Title: DVL2 Dishevelled segment polarity protein 2 in Chlorocebus sabaeus [A0A0D9RHM7]

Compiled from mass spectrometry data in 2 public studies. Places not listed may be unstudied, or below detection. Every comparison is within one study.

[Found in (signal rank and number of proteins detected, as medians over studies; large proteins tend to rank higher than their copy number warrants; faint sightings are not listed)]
* Vero E6 cells — rank 3400 of 6100 (1 study)
* Vero E6 cells (Chlorocebus sabaeus with Severe acute respiratory syndrome coronavirus 2) — rank 3500 of 6100 (1 study)
* COS-7 cells — rank 4600 of 7900 (1 study)